## Macaca mulatta TPM3 Tropomyosin 3

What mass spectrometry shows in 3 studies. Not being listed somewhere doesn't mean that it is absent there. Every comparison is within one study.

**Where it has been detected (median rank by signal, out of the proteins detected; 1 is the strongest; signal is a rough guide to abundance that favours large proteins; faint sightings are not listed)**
  femoral artery — #9 of 3500 (1 study)
  stomach — #15 of 6600 (1 study)
  skin of back — #18 of 5300 (1 study)
  skeletal muscle — #12 of 2000 (1 study)
  fallopian tube — #25 of 6400 (1 study)
  femoral vein — #19 of 3300 (1 study)
  facial skin — #37 of 3400 (1 study)
  lung — #50 of 6200 (1 study)
  thymus — #66 of 6800 (1 study)
  uterus — #64 of 4800 (1 study)
  thyroid gland — #79 of 5000 (1 study)
  cecum — #92 of 6500 (1 study)
  ovary — #77 of 4400 (1 study)
  carotid artery — #110 of 4500 (1 study)
  pituitary gland — #150 of 7200 (1 study)
  heart — #120 of 3300 (1 study)
  duodenum — #160 of 5900 (1 study)
  aortic arch — #150 of 4800 (1 study)
  superior temporal gyrus — #180 of 6000 (1 study)
  supramarginal gyrus — #200 of 6200 (1 study)
  spleen — #220 of 6400 (1 study)
  frontal pole — #220 of 6000 (1 study)
  hypothalamus — #240 of 6100 (1 study)
  entorhinal cortex — #120 of 1300 (1 study)
  pancreas — #260 of 5300 (1 study)
  primary visual cortex — #160 of 1200 (1 study)
  liver — #320 of 4900 (1 study)
  dorsolateral prefrontal cortex — #160 of 1100 (1 study)
  hippocampus — #500 of 5800 (1 study)
  adrenal gland — #670 of 7100 (1 study)
  kidney — #650 of 5900 (1 study)

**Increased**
  albumin-depleted amniotic fluid from pregnant rhesus macaques | gestation day 110 vs day 85 | 1.3× (n=7)
  albumin-depleted amniotic fluid from pregnant rhesus macaques | gestation day 135 vs day 85 | 1.4× (n=7)